# Rattus norvegicus Trafficking protein particle complex subunit 12 (Trappc12) [D3ZE49]

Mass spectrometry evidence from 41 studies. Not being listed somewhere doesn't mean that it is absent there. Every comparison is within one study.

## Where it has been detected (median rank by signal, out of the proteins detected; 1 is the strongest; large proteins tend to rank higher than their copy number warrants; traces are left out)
- spermatocytes  rank 1200 of 4300 (1 study)
- spermatids  rank 1200 of 4200 (1 study)
- kidney  rank 2200 of 7600 (2 studies, 1700 to 2700)
- frontal cortex  rank 1900 of 5800 (2 studies, 1800 to 2000)
- hippocampus  rank 1900 of 5600 (5 studies, 1700 to 3100)
- nucleus accumbens  rank 2100 of 5900 (2 studies, 1800 to 2300)
- neurointermediate lobe of pituitary  rank 2400 of 7400 (2 studies, 2400 to 2500)
- Sertoli cells  rank 1900 of 4400 (1 study)
- prostate  rank 1900 of 3900 (1 study)
- INS-1E cells  rank 3100 of 10000 (1 study)
- NR8383 cells  rank 2400 of 6000 (1 study)
- left atrium  rank 2400 of 5600 (1 study)
- PC12 cells  rank 2000 of 3900 (1 study)
- cultured neuronal cells  rank 2600 of 6300 (1 study)
- right atrium  rank 2600 of 5700 (1 study)
- glomerulus  rank 2700 of 6200 (1 study)
- kidney tubules  rank 2900 of 5900 (1 study)
- left ventricle  rank 2900 of 5400 (1 study)
- liver  rank 2600 of 4400 (4 studies, 2400 to 3500)
- heart  rank 3100 of 6400 (3 studies, 3100 to 3900)
- cortical neurons  rank 2800 of 4700 (1 study)
- thymus  rank 2500 of 3800 (1 study)
- testis  rank 3100 of 5600 (1 study)
- spinal cord  rank 3400 of 6900 (2 studies, 2800 to 4000)
- primitive heart tube  rank 3600 of 7100 (1 study)
- heart primordium  rank 3600 of 7200 (1 study)
- right ventricle  rank 3100 of 5300 (1 study)
- cerebellum molecular layer  rank 3100 of 5100 (1 study)
- cerebellar white matter  rank 3100 of 4900 (1 study)
- bone marrow mesenchymal stromal cells  rank 3800 of 7300 (1 study)
- trigeminal ganglion  rank 3100 of 4800 (1 study)
- submandibular gland  rank 3100 of 4700 (1 study)
- medial amygdala  rank 3100 of 4500 (1 study)
- cardiomyocytes  rank 3700 of 5500 (1 study)

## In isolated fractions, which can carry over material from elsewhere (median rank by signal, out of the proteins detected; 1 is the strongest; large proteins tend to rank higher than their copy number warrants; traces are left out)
- brain, synaptic vesicles  rank 270 of 3200 (1 study)
- INS-1E cells, cytoplasm  rank 1800 of 6800 (1 study)
- frontal cortex, synaptosomes  rank 2000 of 6700 (1 study)

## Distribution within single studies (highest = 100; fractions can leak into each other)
- skeletal muscle 100, testis 60, lung 40, kidney 36
- fractions of INS-1E cells: cytoplasm 100, whole 48, membranes 33, nucleus 8

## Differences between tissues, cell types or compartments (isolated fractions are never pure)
- Rattus norvegicus brain | synaptic vesicle fraction vs synaptosome fraction | 33x higher (n=3)
- Rattus norvegicus INS-1E cells | cytoplasm vs total lysate | 1.6x higher (n=3)
- Rattus norvegicus INS-1E cells | membrane fraction vs total lysate | 1.7x lower (n=3)
- Rattus norvegicus INS-1E cells | nucleus vs total lysate | 5.7x lower (n=3)
- heart tissue of rats | left atrium vs left ventricle | 1.6x higher (n=3)
- heart tissue of rats | right atrium vs right ventricle | 1.7x higher (n=3)
- Rattus norvegicus | leg muscle vs kidney | 3x higher (n=4)

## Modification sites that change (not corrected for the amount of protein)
- S232 phosphorylation (D3ZE49): kidney of Wistar rats | cyclosporine A (3 weeks) vs saline vehicle | 2.3x higher (n=4)
- S232 phosphorylation (D3ZE49): kidney of Wistar rats | tacrolimus vs DMSO/PEG vehicle | 1.5x higher (n=5)
- S236 phosphorylation (D3ZE49): kidney of Wistar rats | cyclosporine A (3 weeks) vs saline vehicle | 1.7x higher (n=4)
- S309 phosphorylation (D3ZE49): differentiated rat L6 myotubes | hyperosmotic stress vs untreated | 2.2x lower (n=3)
- S314 phosphorylation (D3ZE49): kidney of Wistar rats | cyclosporine A (3 days) vs saline vehicle | 2.2x higher (n=4)